# Tyrosyl-DNA phosphodiesterase 1 (Tdp1), Rattus norvegicus [Q4G056]

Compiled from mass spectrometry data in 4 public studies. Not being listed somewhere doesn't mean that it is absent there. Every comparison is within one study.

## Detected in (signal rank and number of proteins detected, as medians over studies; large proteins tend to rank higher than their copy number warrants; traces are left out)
- thymus; #1500 of 3800 (1 study)
- PC12 cells; #1800 of 2900 (2 studies, 1300 to 2400)
- heart primordium; #4200 of 7200 (1 study)

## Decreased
- ATG5 knockout vs wild type, in rat PC12 cells (total cell lysate): 1.9-fold (n=3)